**fabG (3-oxoacyl-[acyl-carrier-protein] reductase), Clostridioides difficile**

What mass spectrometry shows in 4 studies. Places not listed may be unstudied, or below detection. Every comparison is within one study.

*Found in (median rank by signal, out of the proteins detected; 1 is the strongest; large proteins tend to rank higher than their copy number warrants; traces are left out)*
* cultured cells — rank 220 of 1600 (3 studies, 220 to 330)
* cultured cells (Clostridioides difficile with Agathobacter rectalis) — rank 280 of 1700 (1 study)
* spores — rank 430 of 1100 (1 study)